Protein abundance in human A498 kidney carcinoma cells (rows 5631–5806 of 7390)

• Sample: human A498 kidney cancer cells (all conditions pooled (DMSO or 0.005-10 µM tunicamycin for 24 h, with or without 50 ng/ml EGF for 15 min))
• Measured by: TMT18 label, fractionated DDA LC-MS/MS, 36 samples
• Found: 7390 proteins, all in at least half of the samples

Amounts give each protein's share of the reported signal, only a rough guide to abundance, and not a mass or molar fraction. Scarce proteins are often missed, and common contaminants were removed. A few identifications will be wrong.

{"symbol": "NUDT3", "description": "Diphosphoinositol polyphosphate phosphohydrolase 1", "amount (ppm)": 12, "found in": "36/36"}
{"symbol": "VMP1", "description": "Vacuole membrane protein 1", "amount (ppm)": 12, "found in": "36/36"}
{"symbol": "FNTB", "description": "Protein farnesyltransferase subunit beta", "amount (ppm)": 12, "found in": "36/36"}
{"symbol": "ARB2A", "description": "Cotranscriptional regulator ARB2A", "amount (ppm)": 12, "found in": "36/36"}
{"symbol": "URM1", "description": "Ubiquitin-related modifier 1", "amount (ppm)": 12, "found in": "36/36"}
{"symbol": "ATP9A", "description": "Probable phospholipid-transporting ATPase IIA", "amount (ppm)": 11, "found in": "36/36"}
{"symbol": "NOL12", "description": "Nucleolar protein 12", "amount (ppm)": 11, "found in": "36/36"}
{"symbol": "SLC47A2", "description": "Multidrug and toxin extrusion protein 2", "amount (ppm)": 11, "found in": "36/36"}
{"symbol": "BACC1", "description": "BPTF-associated chromatin complex component 1", "amount (ppm)": 11, "found in": "36/36"}
{"symbol": "RREB1", "description": "Ras-responsive element-binding protein 1", "amount (ppm)": 11, "found in": "36/36"}
{"symbol": "PARP12", "description": "Protein mono-ADP-ribosyltransferase PARP12", "amount (ppm)": 11, "found in": "36/36"}
{"symbol": "RAB24", "description": "Ras-related protein Rab-24", "amount (ppm)": 11, "found in": "36/36"}
{"symbol": "GPRIN2", "description": "G protein-regulated inducer of neurite outgrowth 2", "amount (ppm)": 11, "found in": "36/36"}
{"symbol": "ZNF768", "description": "Zinc finger protein 768", "amount (ppm)": 11, "found in": "36/36"}
{"symbol": "MTHFR", "description": "Methylenetetrahydrofolate reductase (NADPH)", "amount (ppm)": 11, "found in": "36/36"}
{"symbol": "CACUL1", "description": "CDK2-associated and cullin domain-containing protein 1", "amount (ppm)": 11, "found in": "36/36"}
{"symbol": "NRF1", "description": "Nuclear respiratory factor 1", "amount (ppm)": 11, "found in": "36/36"}
{"symbol": "KCT2", "description": "Keratinocyte-associated transmembrane protein 2", "amount (ppm)": 11, "found in": "36/36"}
{"symbol": "MUL1", "description": "Mitochondrial ubiquitin ligase activator of NFKB 1", "amount (ppm)": 11, "found in": "36/36"}
{"symbol": "EVI5", "description": "Ecotropic viral integration site 5 protein homolog", "amount (ppm)": 11, "found in": "36/36"}
{"symbol": "CIAO2A", "description": "Cytosolic iron-sulfur assembly component 2A", "amount (ppm)": 11, "found in": "36/36"}
{"symbol": "RBIS", "description": "Ribosomal biogenesis factor", "amount (ppm)": 11, "found in": "36/36"}
{"symbol": "ETNK1", "description": "Ethanolamine kinase 1", "amount (ppm)": 11, "found in": "36/36"}
{"symbol": "SIK1", "description": "Serine/threonine-protein kinase SIK1", "amount (ppm)": 11, "found in": "36/36"}
{"symbol": "SREK1IP1", "description": "Protein SREK1IP1", "amount (ppm)": 11, "found in": "36/36"}
{"symbol": "CDCA3", "description": "Cell division cycle-associated protein 3", "amount (ppm)": 11, "found in": "36/36"}
{"symbol": "POLR3F", "description": "DNA-directed RNA polymerase III subunit RPC6", "amount (ppm)": 11, "found in": "36/36"}
{"symbol": "RXRB", "description": "Retinoic acid receptor RXR-beta", "amount (ppm)": 11, "found in": "36/36"}
{"symbol": "TSR3", "description": "18S rRNA aminocarboxypropyltransferase", "amount (ppm)": 11, "found in": "36/36"}
{"symbol": "ANKRD50", "description": "Ankyrin repeat domain-containing protein 50", "amount (ppm)": 11, "found in": "36/36"}
{"symbol": "RMDN2", "description": "Regulator of microtubule dynamics protein 2", "amount (ppm)": 11, "found in": "36/36"}
{"symbol": "CCDC117", "description": "Coiled-coil domain-containing protein 117", "amount (ppm)": 11, "found in": "36/36"}
{"symbol": "ZWINT", "description": "Outer kinetochore KNL1 complex subunit ZWINT", "amount (ppm)": 11, "found in": "36/36"}
{"symbol": "SEC11C", "description": "Signal peptidase complex catalytic subunit SEC11C", "amount (ppm)": 11, "found in": "36/36"}
{"symbol": "YEATS4", "description": "YEATS domain-containing protein 4", "amount (ppm)": 11, "found in": "36/36"}
{"symbol": "STX3", "description": "Syntaxin-3", "amount (ppm)": 11, "found in": "36/36"}
{"symbol": "FRMD5", "description": "FERM domain-containing protein 5", "amount (ppm)": 11, "found in": "36/36"}
{"symbol": "L3MBTL3", "description": "Lethal(3)malignant brain tumor-like protein 3", "amount (ppm)": 11, "found in": "36/36"}
{"symbol": "ANAPC10", "description": "Anaphase-promoting complex subunit 10", "amount (ppm)": 11, "found in": "36/36"}
{"symbol": "CNOT6L", "description": "CCR4-NOT transcription complex subunit 6-like", "amount (ppm)": 11, "found in": "36/36"}
{"symbol": "TWSG1", "description": "Twisted gastrulation protein homolog 1", "amount (ppm)": 11, "found in": "36/36"}
{"symbol": "SLC2A3/SLC2A14", "description": "Solute carrier family 2, facilitated glucose transporter member 3", "amount (ppm)": 11, "found in": "36/36"}
{"symbol": "ORMDL3", "description": "ORM1-like protein 3", "amount (ppm)": 11, "found in": "36/36"}
{"symbol": "LRP8", "description": "Low-density lipoprotein receptor-related protein 8", "amount (ppm)": 11, "found in": "36/36"}
{"symbol": "REEP3", "description": "Receptor expression-enhancing protein 3", "amount (ppm)": 11, "found in": "36/36"}
{"symbol": "CRTC2", "description": "CREB-regulated transcription coactivator 2", "amount (ppm)": 11, "found in": "36/36"}
{"symbol": "CENPK", "description": "Centromere protein K", "amount (ppm)": 11, "found in": "36/36"}
{"symbol": "SLC25A4", "description": "ADP/ATP translocase 1", "amount (ppm)": 11, "found in": "36/36"}
{"symbol": "RBMXL1", "description": "RNA binding motif protein, X-linked-like-1", "amount (ppm)": 11, "found in": "36/36"}
{"symbol": "NR2F6", "description": "Nuclear receptor subfamily 2 group F member 6", "amount (ppm)": 11, "found in": "36/36"}
{"symbol": "COMMD5", "description": "COMM domain-containing protein 5", "amount (ppm)": 11, "found in": "36/36"}
{"symbol": "LRP10", "description": "Low-density lipoprotein receptor-related protein 10", "amount (ppm)": 11, "found in": "36/36"}
{"symbol": "DENND5B", "description": "DENN domain-containing protein 5B", "amount (ppm)": 11, "found in": "36/36"}
{"symbol": "RGPD5", "description": "RANBP2-like and GRIP domain-containing protein 5/6", "amount (ppm)": 11, "found in": "36/36"}
{"symbol": "TNFRSF1A", "description": "Tumor necrosis factor receptor superfamily member 1A", "amount (ppm)": 11, "found in": "36/36"}
{"symbol": "MAPKAPK3", "description": "MAP kinase-activated protein kinase 3", "amount (ppm)": 11, "found in": "36/36"}
{"symbol": "EFNA5", "description": "Ephrin-A5", "amount (ppm)": 11, "found in": "36/36"}
{"symbol": "ACTR5", "description": "Actin-related protein 5", "amount (ppm)": 11, "found in": "36/36"}
{"symbol": "PSMG4", "description": "Proteasome assembly chaperone 4", "amount (ppm)": 11, "found in": "36/36"}
{"symbol": "GPATCH11", "description": "G patch domain-containing protein 11", "amount (ppm)": 11, "found in": "36/36"}
{"symbol": "PHETA1", "description": "Sesquipedalian-1", "amount (ppm)": 11, "found in": "36/36"}
{"symbol": "RNF170", "description": "E3 ubiquitin-protein ligase RNF170", "amount (ppm)": 11, "found in": "36/36"}
{"symbol": "CHAF1B", "description": "Chromatin assembly factor 1 subunit B", "amount (ppm)": 11, "found in": "36/36"}
{"symbol": "CNNM3", "description": "Metal transporter CNNM3", "amount (ppm)": 11, "found in": "36/36"}
{"symbol": "CNTROB", "description": "Centrobin", "amount (ppm)": 11, "found in": "36/36"}
{"symbol": "LYRM1", "description": "LYR motif-containing protein 1", "amount (ppm)": 11, "found in": "36/36"}
{"symbol": "TIMM23/TIMM23B", "description": "Mitochondrial import inner membrane translocase subunit Tim23", "amount (ppm)": 11, "found in": "36/36"}
{"symbol": "COQ6", "description": "Ubiquinone biosynthesis monooxygenase COQ6, mitochondrial", "amount (ppm)": 11, "found in": "36/36"}
{"symbol": "PRXL2A", "description": "Peroxiredoxin-like 2A", "amount (ppm)": 11, "found in": "36/36"}
{"symbol": "BLOC1S5", "description": "Biogenesis of lysosome-related organelles complex 1 subunit 5", "amount (ppm)": 11, "found in": "36/36"}
{"symbol": "LRRC14", "description": "Leucine-rich repeat-containing protein 14", "amount (ppm)": 11, "found in": "36/36"}
{"symbol": "MOSPD1", "description": "Motile sperm domain-containing protein 1", "amount (ppm)": 11, "found in": "36/36"}
{"symbol": "LYST", "description": "Lysosomal-trafficking regulator", "amount (ppm)": 11, "found in": "36/36"}
{"symbol": "FPGT/TNNI3K", "description": "Fucose-1-phosphate guanylyltransferase", "amount (ppm)": 11, "found in": "36/36"}
{"symbol": "NRDE2", "description": "Nuclear exosome regulator NRDE2", "amount (ppm)": 11, "found in": "36/36"}
{"symbol": "CAPN7", "description": "Calpain-7", "amount (ppm)": 11, "found in": "36/36"}
{"symbol": "CAMK1D/CAMK1", "description": "Calcium/calmodulin-dependent protein kinase type 1D", "amount (ppm)": 11, "found in": "36/36"}
{"symbol": "DUS1L", "description": "tRNA-dihydrouridine(16/17) synthase [NAD(P)(+)]-like", "amount (ppm)": 11, "found in": "36/36"}
{"symbol": "RECQL4", "description": "ATP-dependent DNA helicase Q4", "amount (ppm)": 11, "found in": "36/36"}
{"symbol": "RPP38", "description": "Ribonuclease P protein subunit p38", "amount (ppm)": 11, "found in": "36/36"}
{"symbol": "BRCA1", "description": "Breast cancer type 1 susceptibility protein", "amount (ppm)": 11, "found in": "36/36"}
{"symbol": "ZNF771", "description": "Zinc finger protein 771", "amount (ppm)": 11, "found in": "36/36"}
{"symbol": "IFIT3", "description": "Interferon-induced protein with tetratricopeptide repeats 3", "amount (ppm)": 11, "found in": "36/36"}
{"symbol": "RAB40C", "description": "Ras-related protein Rab-40C", "amount (ppm)": 11, "found in": "36/36"}
{"symbol": "PPP2R2D", "description": "Serine/threonine-protein phosphatase 2A 55 kDa regulatory subunit B delta isoform", "amount (ppm)": 11, "found in": "36/36"}
{"symbol": "ZDHHC5", "description": "Palmitoyltransferase ZDHHC5", "amount (ppm)": 11, "found in": "36/36"}
{"symbol": "ZNF395", "description": "Zinc finger protein 395", "amount (ppm)": 11, "found in": "36/36"}
{"symbol": "BORCS8", "description": "BLOC-1-related complex subunit 8", "amount (ppm)": 11, "found in": "36/36"}
{"symbol": "CREG1", "description": "Protein CREG1", "amount (ppm)": 11, "found in": "36/36"}
{"symbol": "PDE4D", "description": "3',5'-cyclic-AMP phosphodiesterase 4D", "amount (ppm)": 11, "found in": "36/36"}
{"symbol": "NUBPL", "description": "Iron-sulfur cluster transfer protein NUBPL", "amount (ppm)": 11, "found in": "36/36"}
{"symbol": "TAGLN3", "description": "Transgelin-3", "amount (ppm)": 11, "found in": "36/36"}
{"symbol": "SH3BP5", "description": "SH3 domain-binding protein 5", "amount (ppm)": 11, "found in": "36/36"}
{"symbol": "ZCRB1", "description": "Zinc finger CCHC-type and RNA-binding motif-containing protein 1", "amount (ppm)": 11, "found in": "36/36"}
{"symbol": "PBLD", "description": "Phenazine biosynthesis-like domain-containing protein", "amount (ppm)": 11, "found in": "36/36"}
{"symbol": "CKS2", "description": "Cyclin-dependent kinases regulatory subunit 2", "amount (ppm)": 11, "found in": "36/36"}
{"symbol": "FOXP1", "description": "Forkhead box protein P1", "amount (ppm)": 11, "found in": "36/36"}
{"symbol": "DNASE1L1", "description": "Deoxyribonuclease-1-like 1", "amount (ppm)": 11, "found in": "36/36"}
{"symbol": "SZT2", "description": "KICSTOR complex protein SZT2", "amount (ppm)": 11, "found in": "36/36"}
{"symbol": "RBPJ", "description": "Recombining binding protein suppressor of hairless", "amount (ppm)": 10, "found in": "36/36"}
{"symbol": "L1CAM", "description": "Neural cell adhesion molecule L1", "amount (ppm)": 10, "found in": "36/36"}
{"symbol": "FBXL17", "description": "F-box/LRR-repeat protein 17", "amount (ppm)": 10, "found in": "36/36"}
{"symbol": "RUNX1", "description": "Runt-related transcription factor 1", "amount (ppm)": 10, "found in": "36/36"}
{"symbol": "CDKAL1", "description": "Threonylcarbamoyladenosine tRNA methylthiotransferase", "amount (ppm)": 10, "found in": "36/36"}
{"symbol": "FAM83D", "description": "Protein FAM83D", "amount (ppm)": 10, "found in": "36/36"}
{"symbol": "TNRC18", "description": "Trinucleotide repeat-containing gene 18 protein", "amount (ppm)": 10, "found in": "36/36"}
{"symbol": "LIAT1", "description": "Protein LIAT1", "amount (ppm)": 10, "found in": "36/36"}
{"symbol": "HJURP", "description": "Holliday junction recognition protein", "amount (ppm)": 10, "found in": "36/36"}
{"symbol": "MLKL", "description": "Mixed lineage kinase domain-like protein", "amount (ppm)": 10, "found in": "36/36"}
{"symbol": "NFE2L2", "description": "Nuclear factor erythroid 2-related factor 2", "amount (ppm)": 10, "found in": "36/36"}
{"symbol": "MADD", "description": "MAP kinase-activating death domain protein", "amount (ppm)": 10, "found in": "36/36"}
{"symbol": "SDE2", "description": "Splicing regulator SDE2", "amount (ppm)": 10, "found in": "36/36"}
{"symbol": "OARD1", "description": "ADP-ribose glycohydrolase OARD1", "amount (ppm)": 10, "found in": "36/36"}
{"symbol": "SCAMP4", "description": "Secretory carrier-associated membrane protein 4", "amount (ppm)": 10, "found in": "36/36"}
{"symbol": "SARAF", "description": "Store-operated calcium entry-associated regulatory factor", "amount (ppm)": 10, "found in": "36/36"}
{"symbol": "PLEKHM2", "description": "Pleckstrin homology domain-containing family M member 2", "amount (ppm)": 10, "found in": "36/36"}
{"symbol": "CYTH2", "description": "Cytohesin-2", "amount (ppm)": 10, "found in": "36/36"}
{"symbol": "VANGL1", "description": "Vang-like protein 1", "amount (ppm)": 10, "found in": "36/36"}
{"symbol": "PSMG3", "description": "Proteasome assembly chaperone 3", "amount (ppm)": 10, "found in": "36/36"}
{"symbol": "CARD6", "description": "Caspase recruitment domain-containing protein 6", "amount (ppm)": 10, "found in": "18/36"}
{"symbol": "NDUFAF3", "description": "NADH dehydrogenase [ubiquinone] 1 alpha subcomplex assembly factor 3", "amount (ppm)": 10, "found in": "36/36"}
{"symbol": "DLGAP5", "description": "Disks large-associated protein 5", "amount (ppm)": 10, "found in": "36/36"}
{"symbol": "SMCR8", "description": "Guanine nucleotide exchange protein SMCR8", "amount (ppm)": 10, "found in": "36/36"}
{"symbol": "KBTBD4", "description": "Kelch repeat and BTB domain-containing protein 4", "amount (ppm)": 10, "found in": "36/36"}
{"symbol": "PCTP", "description": "Phosphatidylcholine transfer protein", "amount (ppm)": 10, "found in": "36/36"}
{"symbol": "HMG20B", "description": "SWI/SNF-related matrix-associated actin-dependent regulator of chromatin subfamily E member 1-related", "amount (ppm)": 10, "found in": "36/36"}
{"symbol": "MED22", "description": "Mediator of RNA polymerase II transcription subunit 22", "amount (ppm)": 10, "found in": "36/36"}
{"symbol": "KDM5B", "description": "Lysine-specific demethylase 5B", "amount (ppm)": 10, "found in": "36/36"}
{"symbol": "TCAF2", "description": "TRPM8 channel-associated factor 2", "amount (ppm)": 10, "found in": "36/36"}
{"symbol": "TMX4", "description": "Thioredoxin-related transmembrane protein 4", "amount (ppm)": 10, "found in": "36/36"}
{"symbol": "FBXO30", "description": "F-box only protein 30", "amount (ppm)": 10, "found in": "36/36"}
{"symbol": "THBS3", "description": "Thrombospondin-3", "amount (ppm)": 10, "found in": "36/36"}
{"symbol": "ELOVL1", "description": "Very long chain fatty acid elongase 1", "amount (ppm)": 10, "found in": "36/36"}
{"symbol": "KLHL4", "description": "Kelch-like protein 4", "amount (ppm)": 10, "found in": "36/36"}
{"symbol": "MAP3K11", "description": "Mitogen-activated protein kinase kinase kinase 11", "amount (ppm)": 10, "found in": "36/36"}
{"symbol": "R3HDM1", "description": "R3H domain-containing protein 1", "amount (ppm)": 10, "found in": "36/36"}
{"symbol": "TP53I11", "description": "Tumor protein p53-inducible protein 11", "amount (ppm)": 10, "found in": "36/36"}
{"symbol": "FDX2", "description": "Ferredoxin-2, mitochondrial", "amount (ppm)": 10, "found in": "36/36"}
{"symbol": "TUBGCP4", "description": "Gamma-tubulin complex component 4", "amount (ppm)": 10, "found in": "36/36"}
{"symbol": "GABARAPL2", "description": "Gamma-aminobutyric acid receptor-associated protein-like 2", "amount (ppm)": 10, "found in": "36/36"}
{"symbol": "PLEKHA7", "description": "Pleckstrin homology domain-containing family A member 7", "amount (ppm)": 10, "found in": "36/36"}
{"symbol": "TOMM6", "description": "Mitochondrial import receptor subunit TOM6 homolog", "amount (ppm)": 10, "found in": "36/36"}
{"symbol": "SLC26A6", "description": "Solute carrier family 26 member 6", "amount (ppm)": 10, "found in": "18/36"}
{"symbol": "NMNAT1", "description": "Nicotinamide/nicotinic acid mononucleotide adenylyltransferase 1", "amount (ppm)": 10, "found in": "36/36"}
{"symbol": "ZNF3", "description": "Zinc finger protein 3", "amount (ppm)": 10, "found in": "36/36"}
{"symbol": "DHX40", "description": "Probable ATP-dependent RNA helicase DHX40", "amount (ppm)": 10, "found in": "36/36"}
{"symbol": "SERINC1", "description": "Serine incorporator 1", "amount (ppm)": 10, "found in": "36/36"}
{"symbol": "NSMCE1", "description": "Non-structural maintenance of chromosomes element 1 homolog", "amount (ppm)": 10, "found in": "36/36"}
{"symbol": "CEP162", "description": "Centrosomal protein of 162 kDa", "amount (ppm)": 10, "found in": "18/36"}
{"symbol": "SELENOK", "description": "Selenoprotein K", "amount (ppm)": 10, "found in": "36/36"}
{"symbol": "TTK", "description": "Dual specificity protein kinase TTK", "amount (ppm)": 10, "found in": "36/36"}
{"symbol": "AKNA", "description": "Microtubule organization protein AKNA", "amount (ppm)": 10, "found in": "18/36"}
{"symbol": "RALGAPA2", "description": "Ral GTPase-activating protein subunit alpha-2", "amount (ppm)": 10, "found in": "36/36"}
{"symbol": "PYROXD1", "description": "Pyridine nucleotide-disulfide oxidoreductase domain-containing protein 1", "amount (ppm)": 10, "found in": "36/36"}
{"symbol": "PIGBOS1", "description": "Protein PIGBOS1", "amount (ppm)": 10, "found in": "18/36"}
{"symbol": "DYNC1I1", "description": "Cytoplasmic dynein 1 intermediate chain 1", "amount (ppm)": 10, "found in": "36/36"}
{"symbol": "NDST1", "description": "Bifunctional heparan sulfate N-deacetylase/N-sulfotransferase 1", "amount (ppm)": 10, "found in": "36/36"}
{"symbol": "ANTXR2", "description": "Anthrax toxin receptor 2", "amount (ppm)": 10, "found in": "36/36"}
{"symbol": "Mgu", "description": "Uroporphyrinogen-III synthase", "amount (ppm)": 10, "found in": "36/36"}
{"symbol": "DMXL2", "description": "DmX-like protein 2", "amount (ppm)": 10, "found in": "36/36"}
{"symbol": "CENPH", "description": "Centromere protein H", "amount (ppm)": 10, "found in": "36/36"}
{"symbol": "THBD", "description": "Thrombomodulin", "amount (ppm)": 10, "found in": "36/36"}
{"symbol": "CRMP1", "description": "Dihydropyrimidinase-related protein 1", "amount (ppm)": 10, "found in": "18/36"}
{"symbol": "CEP250", "description": "Centrosome-associated protein CEP250", "amount (ppm)": 10, "found in": "36/36"}
{"symbol": "ANKS6", "description": "Ankyrin repeat and SAM domain-containing protein 6", "amount (ppm)": 10, "found in": "36/36"}
{"symbol": "NEDD4L", "description": "E3 ubiquitin-protein ligase NEDD4-like", "amount (ppm)": 10, "found in": "36/36"}
{"symbol": "BRD1", "description": "Bromodomain-containing protein 1", "amount (ppm)": 9.9, "found in": "36/36"}
{"symbol": "CDK17", "description": "Cyclin-dependent kinase 17", "amount (ppm)": 9.9, "found in": "36/36"}
{"symbol": "KLHL20", "description": "Kelch-like protein 20", "amount (ppm)": 9.9, "found in": "36/36"}
{"symbol": "CEP85", "description": "Centrosomal protein of 85 kDa", "amount (ppm)": 9.9, "found in": "36/36"}
{"symbol": "PRTFDC1", "description": "Phosphoribosyltransferase domain-containing protein 1", "amount (ppm)": 9.9, "found in": "36/36"}
{"symbol": "CHEK2", "description": "Serine/threonine-protein kinase Chk2", "amount (ppm)": 9.9, "found in": "36/36"}
{"symbol": "FAM117B", "description": "Protein FAM117B", "amount (ppm)": 9.9, "found in": "36/36"}
{"symbol": "RWDD2B", "description": "RWD domain-containing protein 2B", "amount (ppm)": 9.9, "found in": "36/36"}
{"symbol": "MBD1", "description": "Methyl-CpG-binding domain protein 1", "amount (ppm)": 9.9, "found in": "36/36"}
{"symbol": "MAPDA", "description": "N6-Methyl-AMP deaminase", "amount (ppm)": 9.9, "found in": "36/36"}